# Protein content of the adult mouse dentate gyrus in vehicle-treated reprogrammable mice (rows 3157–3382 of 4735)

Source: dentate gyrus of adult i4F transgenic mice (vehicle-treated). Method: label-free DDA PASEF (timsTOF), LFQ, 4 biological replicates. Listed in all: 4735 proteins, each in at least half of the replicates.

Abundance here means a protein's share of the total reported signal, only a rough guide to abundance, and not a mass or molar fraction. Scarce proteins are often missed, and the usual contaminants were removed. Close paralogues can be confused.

| Symbol | Accession | Protein | Abundance (ppm) | Detected in |
| --- | --- | --- | --- | --- |
| Csk | P41241 | Tyrosine-protein kinase CSK | 21 | 4/4 |
| Nup188 | Q6ZQH8 | Nucleoporin NUP188 | 21 | 4/4 |
| Sult4a1 | P63046 | Sulfotransferase 4A1 | 21 | 4/4 |
| Ufl1 | Q8CCJ3 | E3 UFM1-protein ligase 1 | 21 | 4/4 |
| Acy1 | Q99JW2 | Aminoacylase-1 | 21 | 4/4 |
| Asl | Q91YI0 | Argininosuccinate lyase | 21 | 4/4 |
| Itsn2 | Q9Z0R6 | Intersectin-2 | 21 | 4/4 |
| Fbxo3 | Q9DC63 | F-box only protein 3 | 21 | 4/4 |
| Mia2 | Q91ZV0 | Melanoma inhibitory activity protein 2 | 21 | 4/4 |
| Itih2 | Q61703 | Inter-alpha-trypsin inhibitor heavy chain H2 | 20 | 4/4 |
| Mapre1 | Q61166 | Microtubule-associated protein RP/EB family member 1 | 20 | 4/4 |
| Neo1 | P97798 | Neogenin | 20 | 4/4 |
| Polr2i | P60898 | DNA-directed RNA polymerase II subunit RPB9 | 20 | 3/4 |
| Pon3 | Q62087 | Serum paraoxonase/lactonase 3 | 20 | 4/4 |
| Igsf3 | Q6ZQA6 | Immunoglobulin superfamily member 3 | 20 | 4/4 |
| Ppox | P51175 | Protoporphyrinogen oxidase | 20 | 4/4 |
| Wdr82 | Q8BFQ4 | WD repeat-containing protein 82 | 20 | 4/4 |
| Bag4 | Q8CI61 | BAG family molecular chaperone regulator 4 | 20 | 3/4 |
| Spg21 | Q9CQC8 | Maspardin | 20 | 3/4 |
| Cnot1 | Q6ZQ08 | CCR4-NOT transcription complex subunit 1 | 20 | 4/4 |
| Cox7a2l | Q61387 | Cytochrome c oxidase subunit 7A2-like, mitochondrial | 20 | 4/4 |
| Kcnab1 | P63143 | Voltage-gated potassium channel subunit beta-1 | 20 | 4/4 |
| Msi1 | Q61474 | RNA-binding protein Musashi homolog 1 | 20 | 4/4 |
| Grid1 | Q61627 | Glutamate receptor ionotropic, delta-1 | 20 | 4/4 |
| Depdc5 | P61460 | GATOR1 complex protein DEPDC5 | 20 | 4/4 |
| Irs2 | P81122 | Insulin receptor substrate 2 | 20 | 4/4 |
| Abcf2 | Q99LE6 | ATP-binding cassette sub-family F member 2 | 20 | 4/4 |
| Dhx9 | O70133 | ATP-dependent RNA helicase A | 20 | 4/4 |
| Wdr11 | Q8K1X1 | WD repeat-containing protein 11 | 20 | 4/4 |
| Gmpr2 | Q99L27 | GMP reductase 2 | 20 | 2/4 |
| Wdr41 | Q3UDP0 | WD repeat-containing protein 41 | 20 | 4/4 |
| Ube2z | Q3UE37 | Ubiquitin-conjugating enzyme E2 Z | 20 | 4/4 |
| Mindy2 | Q6PDI6 | Ubiquitin carboxyl-terminal hydrolase MINDY-2 | 20 | 4/4 |
| Grm4 | Q68EF4 | Metabotropic glutamate receptor 4 | 20 | 4/4 |
| Rbm6 | S4R1W5 | RNA binding motif protein 6 | 20 | 3/4 |
| Kifbp | Q6ZPU9 | KIF-binding protein | 20 | 4/4 |
| Rheb | Q921J2 | GTP-binding protein Rheb | 20 | 3/4 |
| Serpinb1a | Q9D154 | Leukocyte elastase inhibitor A | 20 | 3/4 |
| Ctsb | P10605 | Cathepsin B | 20 | 4/4 |
| Ephb1 | Q8CBF3 | Ephrin type-B receptor 1 | 20 | 4/4 |
| Hebp1 | Q9R257 | Heme-binding protein 1 | 20 | 4/4 |
| Osbpl1a | Q91XL9 | Oxysterol-binding protein-related protein 1 | 20 | 4/4 |
| Ntmt1 | Q8R2U4 | N-terminal Xaa-Pro-Lys N-methyltransferase 1 | 20 | 4/4 |
| Rapgefl1 | Q68EF8 | Rap guanine nucleotide exchange factor-like 1 | 20 | 4/4 |
| Dnajc3 | Q91YW3 | DnaJ homolog subfamily C member 3 | 20 | 4/4 |
| Psma2 | P49722 | Proteasome subunit alpha type-2 | 20 | 4/4 |
| Sntb2 | Q61235 | Beta-2-syntrophin | 20 | 4/4 |
| Acat3 | Q80X81 | Acetyl-Coenzyme A acetyltransferase 3 | 20 | 3/4 |
| Wbp2 | P97765 | WW domain-binding protein 2 | 20 | 4/4 |
| Atp11c | Q9QZW0 | Phospholipid-transporting ATPase 11C | 20 | 4/4 |
| Ifi211 | P0DOV1 | Interferon-activable protein 211 | 20 | 3/4 |
| Lysmd1 | Q9D0E3 | LysM and putative peptidoglycan-binding domain-containing protein 1 | 20 | 4/4 |
| Impa1 | O55023 | Inositol monophosphatase 1 | 20 | 4/4 |
| Tns3 | Q5SSZ5 | Tensin-3 | 20 | 4/4 |
| Rtn4r | Q99PI8 | Reticulon-4 receptor | 20 | 4/4 |
| Slc4a3 | P16283 | Anion exchange protein 3 | 20 | 4/4 |
| Kcnj11 | Q61743 | ATP-sensitive inward rectifier potassium channel 11 | 20 | 4/4 |
| Acvr1b | Q61271 | Activin receptor type-1B | 20 | 3/4 |
| Cygb | Q9CX80 | Cytoglobin | 20 | 4/4 |
| Prmt7 | Q922X9 | Protein arginine N-methyltransferase 7 | 20 | 4/4 |
| Abcb1a/Abcb1b | P21447 | ATP-dependent translocase ABCB1 | 20 | 4/4 |
| Nrxn2 | E9Q7X7 | Neurexin-2 | 20 | 4/4 |
| Gng4 | P50153 | Guanine nucleotide-binding protein G(I)/G(S)/G(O) subunit gamma-4 | 20 | 3/4 |
| Rps6kb1 | Q8BSK8 | Ribosomal protein S6 kinase beta-1 | 20 | 4/4 |
| Pcna | P17918 | Proliferating cell nuclear antigen | 20 | 3/4 |
| Lman2l | P59481 | VIP36-like protein | 20 | 3/4 |
| Slc25a29 | Q8BL03 | Mitochondrial basic amino acids transporter | 20 | 4/4 |
| Eif2b4 | Q61749 | Translation initiation factor eIF2B subunit delta | 19 | 4/4 |
| Ngly1 | Q9JI78 | Peptide-N(4)-(N-acetyl-beta-glucosaminyl)asparagine amidase | 19 | 3/4 |
| Abhd4 | Q8VD66 | (Lyso)-N-acylphosphatidylethanolamine lipase | 19 | 4/4 |
| Rabgef1 | Q9JM13 | Rab5 GDP/GTP exchange factor | 19 | 4/4 |
| Npepl1 | Q6NSR8 | Probable aminopeptidase NPEPL1 | 19 | 4/4 |
| Ildr2 | B5TVM2 | Immunoglobulin-like domain-containing receptor 2 | 19 | 4/4 |
| Arih1 | Q9Z1K5 | E3 ubiquitin-protein ligase ARIH1 | 19 | 3/4 |
| Rfx3 | P48381 | Transcription factor RFX3 | 19 | 4/4 |
| Cyp2j9 | Q924D1 | unspecific monooxygenase | 19 | 4/4 |
| Naa35 | Q6PHQ8 | N-alpha-acetyltransferase 35, NatC auxiliary subunit | 19 | 4/4 |
| Numa1 | E9Q7G0 | Nuclear mitotic apparatus protein 1 | 19 | 3/4 |
| Gadd45gip1 | Q9CR59 | Large ribosomal subunit protein mL64 | 19 | 4/4 |
| Cdc23 | Q8BGZ4 | Cell division cycle protein 23 homolog | 19 | 4/4 |
| Cad | B2RQC6 | Multifunctional protein CAD | 19 | 4/4 |
| Nudcd1 | Q6PIP5 | NudC domain-containing protein 1 | 19 | 4/4 |
| Cacna1a | P97445 | Voltage-dependent P/Q-type calcium channel subunit alpha-1A | 19 | 4/4 |
| Tsc2 | Q61037 | Tuberin | 19 | 4/4 |
| Galnt16 | Q9JJ61 | Polypeptide N-acetylgalactosaminyltransferase 16 | 19 | 4/4 |
| Mgrn1 | Q9D074 | E3 ubiquitin-protein ligase MGRN1 | 19 | 4/4 |
| Eef1e1 | Q9D1M4 | Eukaryotic translation elongation factor 1 epsilon-1 | 19 | 4/4 |
| Vipas39 | Q8BGQ1 | Spermatogenesis-defective protein 39 homolog | 19 | 4/4 |
| Grk6 | O70293 | G protein-coupled receptor kinase 6 | 19 | 4/4 |
| Oscp1 | Q8BHW2 | Protein OSCP1 | 19 | 4/4 |
| Lemd3 | Q9WU40 | Inner nuclear membrane protein Man1 | 19 | 4/4 |
| Pum1 | Q80U78 | Pumilio homolog 1 | 19 | 4/4 |
| Polr2c | P97760 | DNA-directed RNA polymerase II subunit RPB3 | 19 | 4/4 |
| Psme1 | P97371 | Proteasome activator complex subunit 1 | 19 | 4/4 |
| Ddx23 | D3Z0M9 | Probable ATP-dependent RNA helicase DDX23 | 19 | 4/4 |
| Zeb2 | Q9R0G7 | Zinc finger E-box-binding homeobox 2 | 19 | 4/4 |
| Hmgb1 | P63158 | High mobility group protein B1 | 19 | 4/4 |
| Cpne9 | Q1RLL3 | Copine-9 | 19 | 3/4 |
| Ube4b | Q9ES00 | Ubiquitin conjugation factor E4 B | 19 | 4/4 |
| Cntnap5a | Q0V8T9 | Contactin-associated protein like 5-1 | 19 | 4/4 |
| Abcf1 | Q6P542 | ATP-binding cassette sub-family F member 1 | 19 | 3/4 |
| Aifm3 | Q3TY86 | Apoptosis-inducing factor 3 | 19 | 4/4 |
| Btf3 | Q64152 | Transcription factor BTF3 | 19 | 4/4 |
| Arhgef17 | Q80U35 | Rho guanine nucleotide exchange factor 17 | 19 | 3/4 |
| Adcy5 | P84309 | Adenylate cyclase type 5 | 19 | 4/4 |
| Sowaha | Q8BLS7 | Ankyrin repeat domain-containing protein SOWAHA | 19 | 4/4 |
| Gpr162 | Q3UN16 | Probable G-protein coupled receptor 162 | 19 | 4/4 |
| Sharpin | Q91WA6 | Sharpin | 19 | 3/4 |
| Ttc5 | Q99LG4 | Tetratricopeptide repeat protein 5 | 19 | 4/4 |
| Dzank1 | Q8C008 | Double zinc ribbon and ankyrin repeat-containing protein 1 | 19 | 4/4 |
| Rps9 | Q6ZWN5 | Small ribosomal subunit protein uS4 | 19 | 4/4 |
| Ighm | P01872 | Immunoglobulin heavy constant mu | 19 | 4/4 |
| Wapl | Q65Z40 | Wings apart-like protein homolog | 19 | 3/4 |
| Sco1 | Q5SUC9 | Protein SCO1 homolog, mitochondrial | 19 | 4/4 |
| Ppp2r5c | A0A1Y7VIR0 | Protein phosphatase 2, regulatory subunit B', gamma | 19 | 3/4 |
| Lemd2 | Q6DVA0 | LEM domain-containing protein 2 | 19 | 4/4 |
| Tmem205 | Q91XE8 | Transmembrane protein 205 | 19 | 3/4 |
| Cbr4 | Q91VT4 | 3-oxoacyl-[acyl-carrier-protein] reductase | 19 | 4/4 |
| Tiam2 | Q6ZPF3 | Rho guanine nucleotide exchange factor TIAM2 | 19 | 4/4 |
| Mrps11 | Q9DCA2 | Small ribosomal subunit protein uS11m | 19 | 4/4 |
| Speg | Q62407 | Striated muscle-specific serine/threonine-protein kinase | 19 | 4/4 |
| Exosc7 | Q9D0M0 | Exosome complex exonuclease RRP42 | 19 | 3/4 |
| 5031439G07Rik | Q3UE31 | Uncharacterized protein KIAA0930 homolog | 19 | 3/4 |
| Tmsb10 | Q6ZWY8 | Thymosin beta-10 | 19 | 3/4 |
| Rps24 | P62849 | Small ribosomal subunit protein eS24 | 19 | 4/4 |
| Klhdc7a | A2APT9 | Kelch domain-containing protein 7A | 19 | 4/4 |
| Psd2 | Q6P1I6 | PH and SEC7 domain-containing protein 2 | 19 | 4/4 |
| Armcx3 | Q8BHS6 | Armadillo repeat-containing X-linked protein 3 | 19 | 4/4 |
| Ppm1f | Q8CGA0 | Protein phosphatase 1F | 19 | 4/4 |
| Dock6 | Q8VDR9 | Dedicator of cytokinesis protein 6 | 19 | 4/4 |
| Hook1 | Q8BIL5 | Protein Hook homolog 1 | 19 | 4/4 |
| Polr3d | Q91WD1 | DNA-directed RNA polymerase III subunit RPC4 | 18 | 4/4 |
| Lgi3 | Q8K406 | Leucine-rich repeat LGI family member 3 | 18 | 3/4 |
| Retreg3 | Q9CQV4 | Reticulophagy regulator 3 | 18 | 4/4 |
| Coq8b | Q566J8 | Atypical kinase COQ8B, mitochondrial | 18 | 3/4 |
| Mrpl2 | Q9D773 | Large ribosomal subunit protein uL2m | 18 | 3/4 |
| Ankrd29 | A0A3Q4EGJ3 | Ankyrin repeat domain 29 | 18 | 4/4 |
| Cstf3 | Q99LI7 | Cleavage stimulation factor subunit 3 | 18 | 4/4 |
| Fbxl20 | Q9CZV8 | F-box/LRR-repeat protein 20 | 18 | 4/4 |
| Ubap1 | Q8BH48 | Ubiquitin-associated protein 1 | 18 | 3/4 |
| Trip12 | G5E870 | E3 ubiquitin-protein ligase TRIP12 | 18 | 4/4 |
| Faf1 | P54731 | FAS-associated factor 1 | 18 | 3/4 |
| Jph3 | Q9ET77 | Junctophilin-3 | 18 | 3/4 |
| Pdlim4 | P70271 | PDZ and LIM domain protein 4 | 18 | 4/4 |
| Golgb1 | E9QAH1 | Golgin B1 | 18 | 4/4 |
| Mri1 | Q9CQT1 | Methylthioribose-1-phosphate isomerase | 18 | 3/4 |
| Trhde | Q8K093 | Thyrotropin-releasing hormone-degrading ectoenzyme | 18 | 4/4 |
| Abhd17c | Q8VCV1 | Alpha/beta hydrolase domain-containing protein 17C | 18 | 4/4 |
| Luc7l | Q9CYI4 | Putative RNA-binding protein Luc7-like 1 | 18 | 4/4 |
| Rcn2 | Q8BP92 | Reticulocalbin-2 | 18 | 4/4 |
| Ttbk1 | Q6PCN3 | Tau-tubulin kinase 1 | 18 | 4/4 |
| Rps6kc1 | Q8BLK9 | Ribosomal protein S6 kinase delta-1 | 18 | 4/4 |
| Neurl1 | Q923S6 | E3 ubiquitin-protein ligase NEURL1 | 18 | 4/4 |
| Adar | Q99MU3 | Double-stranded RNA-specific adenosine deaminase | 18 | 4/4 |
| Scyl1 | Q9EQC5 | N-terminal kinase-like protein | 18 | 4/4 |
| Ap3m1 | Q9JKC8 | AP-3 complex subunit mu-1 | 18 | 4/4 |
| Mark2 | Q05512 | Serine/threonine-protein kinase MARK2 | 18 | 3/4 |
| Ndufaf7 | Q9CWG8 | Protein arginine methyltransferase NDUFAF7, mitochondrial | 18 | 4/4 |
| Pdlim1 | O70400 | PDZ and LIM domain protein 1 | 18 | 4/4 |
| Snx7 | Q9CY18 | Sorting nexin-7 | 18 | 4/4 |
| Clpx | Q9JHS4 | ATP-dependent clpX-like chaperone, mitochondrial | 18 | 4/4 |
| Frmd8 | Q3UFK8 | FERM domain-containing protein 8 | 18 | 4/4 |
| Cherp | Q8CGZ0 | Calcium homeostasis endoplasmic reticulum protein | 18 | 3/4 |
| Nav1 | Q8CH77 | Neuron navigator 1 | 18 | 4/4 |
| Bola1 | Q9D8S9 | BolA-like protein 1 | 18 | 4/4 |
| Ssu72 | Q9CY97 | RNA polymerase II subunit A C-terminal domain phosphatase SSU72 | 18 | 3/4 |
| Dmap1 | Q9JI44 | DNA methyltransferase 1-associated protein 1 | 18 | 3/4 |
| Stt3b | Q3TDQ1 | Dolichyl-diphosphooligosaccharide--protein glycosyltransferase subunit STT3B | 18 | 3/4 |
| Islr2 | Q5RKR3 | Immunoglobulin superfamily containing leucine-rich repeat protein 2 | 18 | 3/4 |
| Pld3 | O35405 | 5'-3' exonuclease PLD3 | 18 | 4/4 |
| Megf8 | P60882 | Multiple epidermal growth factor-like domains protein 8 | 18 | 4/4 |
| Bcam | Q9R069 | Basal cell adhesion molecule | 18 | 4/4 |
| Ptprr | Q62132 | Receptor-type tyrosine-protein phosphatase R | 18 | 3/4 |
| Apbb1 | Q9QXJ1 | Amyloid beta precursor protein binding family B member 1 | 18 | 4/4 |
| Commd3 | Q63829 | COMM domain-containing protein 3 | 18 | 3/4 |
| Srp19 | Q9D7A6 | Signal recognition particle 19 kDa protein | 18 | 3/4 |
| Cd109 | Q8R422 | CD109 antigen | 18 | 4/4 |
| Vasp | P70460 | Vasodilator-stimulated phosphoprotein | 18 | 4/4 |
| Borcs5 | Q9D920 | BLOC-1-related complex subunit 5 | 18 | 4/4 |
| Pla2g6 | P97819 | 85/88 kDa calcium-independent phospholipase A2 | 18 | 4/4 |
| Prune1 | Q8BIW1 | Exopolyphosphatase PRUNE1 | 18 | 4/4 |
| Abi3 | Q8BYZ1 | ABI gene family member 3 | 18 | 4/4 |
| Luc7l2 | Q7TNC4 | Putative RNA-binding protein Luc7-like 2 | 18 | 4/4 |
| Esyt1 | Q3U7R1 | Extended synaptotagmin-1 | 18 | 4/4 |
| Celf3 | Q8CIN6 | CUGBP Elav-like family member 3 | 18 | 4/4 |
| Tbc1d10a | P58802 | TBC1 domain family member 10A | 18 | 4/4 |
| Chd8 | Q09XV5 | Chromodomain-helicase-DNA-binding protein 8 | 18 | 2/4 |
| Zdhhc20 | Q5Y5T1 | Palmitoyltransferase ZDHHC20 | 18 | 4/4 |
| Gamt | O35969 | Guanidinoacetate N-methyltransferase | 18 | 3/4 |
| Fgfr1 | P16092 | Fibroblast growth factor receptor 1 | 18 | 3/4 |
| Bola2 | Q8BGS2 | BolA-like protein 2 | 18 | 4/4 |
| Vps29 | Q9QZ88 | Vacuolar protein sorting-associated protein 29 | 18 | 4/4 |
| Cspg4 | Q8VHY0 | Chondroitin sulfate proteoglycan 4 | 18 | 4/4 |
| Dhx29 | Q6PGC1 | ATP-dependent RNA helicase DHX29 | 17 | 4/4 |
| Mocs3 | A2BDX3 | Adenylyltransferase and sulfurtransferase MOCS3 | 17 | 4/4 |
| Psma6 | Q9QUM9 | Proteasome subunit alpha type-6 | 17 | 4/4 |
| Fam184a | E9PW83 | Family with sequence similarity 184, member A | 17 | 3/4 |
| Coro2a | Q8C0P5 | Coronin-2A | 17 | 4/4 |
| Galnt2 | Q6PB93 | Polypeptide N-acetylgalactosaminyltransferase 2 | 17 | 4/4 |
| Pde6d | O55057 | Retinal rod rhodopsin-sensitive cGMP 3',5'-cyclic phosphodiesterase subunit delta | 17 | 4/4 |
| Mrs2 | Q5NCE8 | Magnesium transporter MRS2 homolog, mitochondrial | 17 | 4/4 |
| Abcd3 | P55096 | ATP-binding cassette sub-family D member 3 | 17 | 3/4 |
| Dnah17 | Q69Z23 | Dynein axonemal heavy chain 17 | 17 | 4/4 |
| Hgh1 | Q8C3I8 | Protein HGH1 homolog | 17 | 4/4 |
| Rps27a | P62983 | Ubiquitin-ribosomal protein eS31 fusion protein | 17 | 4/4 |
| Mrpl9 | Q99N94 | Large ribosomal subunit protein bL9m | 17 | 4/4 |
| Stat3 | P42227 | Signal transducer and activator of transcription 3 | 17 | 3/4 |
| Acot8 | P58137 | Acyl-coenzyme A thioesterase 8 | 17 | 4/4 |
| Smpd1 | Q04519 | Sphingomyelin phosphodiesterase | 17 | 3/4 |
| Gfpt1 | P47856 | Glutamine--fructose-6-phosphate aminotransferase [isomerizing] 1 | 17 | 4/4 |
| Ap3b1 | Q9Z1T1 | AP-3 complex subunit beta-1 | 17 | 3/4 |
| Cyp46a1 | Q9WVK8 | Cholesterol 24-hydroxylase | 17 | 4/4 |
| Lsm14b | Q8CGC4 | Protein LSM14 homolog B | 17 | 4/4 |
| Acox1 | Q9R0H0 | Peroxisomal acyl-coenzyme A oxidase 1 | 17 | 4/4 |
| Rpl22l1 | Q9D7S7 | Ribosomal protein eL22-like 1 | 17 | 3/4 |
| Cntn4 | Q69Z26 | Contactin-4 | 17 | 3/4 |
| Kptn | Q8VCX6 | KICSTOR complex protein kaptin | 17 | 4/4 |
| Katnal1 | Q8K0T4 | Katanin p60 ATPase-containing subunit A-like 1 | 17 | 4/4 |
| Jchain | P01592 | Immunoglobulin J chain | 17 | 3/4 |
| Adpgk | Q8VDL4 | ADP-dependent glucokinase | 17 | 4/4 |
| Ppp6r3 | Q922D4 | Serine/threonine-protein phosphatase 6 regulatory subunit 3 | 17 | 3/4 |
| Ctc1 | Q5SUQ9 | CST complex subunit CTC1 | 17 | 3/4 |
| Blmh | Q8R016 | Bleomycin hydrolase | 17 | 4/4 |
| Ilkap | Q8R0F6 | Integrin-linked kinase-associated serine/threonine phosphatase 2C | 17 | 4/4 |
| Suox | Q8R086 | Sulfite oxidase, mitochondrial | 17 | 4/4 |
| Rab26 | Q504M8 | Ras-related protein Rab-26 | 17 | 4/4 |